Title: uqcrc2a (Ubiquinol-cytochrome c reductase core protein 2a) in Danio rerio

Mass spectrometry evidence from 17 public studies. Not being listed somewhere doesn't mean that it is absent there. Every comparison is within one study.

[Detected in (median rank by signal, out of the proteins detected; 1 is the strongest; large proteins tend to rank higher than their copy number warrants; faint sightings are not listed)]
* ventricle | #110 of 5000 (1 study)
* atrium | #120 of 5300 (1 study)
* heart | #110 of 1200 (1 study)
* sperm | #350 of 4700 (1 study)
* heart ventricle | #150 of 440 (1 study)
* liver | #530 of 5200 (1 study)
* PAC2 cells | #640 of 6400 (1 study)
* larval trunk | #640 of 5700 (1 study)
* heart atrium | #260 of 830 (1 study)
* eye | #520 of 2700 (1 study)
* embryo | #490 of 1500 (3 studies, 230 to 590)
* tectum and habenula | #340 of 720 (1 study)
* endothelial cells | #580 of 2000 (1 study)
* larva | #680 of 1300 (1 study)
* testis | #730 of 1100 (1 study)

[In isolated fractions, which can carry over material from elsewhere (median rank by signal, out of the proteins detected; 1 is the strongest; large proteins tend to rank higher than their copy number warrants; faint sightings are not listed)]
* skeletal muscle, mitochondria | #71 of 1100 (1 study)
* retina photoreceptors, outer segments | #200 of 1000 (1 study)

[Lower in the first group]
* bbs1 knockout vs wild type — whole eyes of adult zebrafish — 1.8-fold (n=4)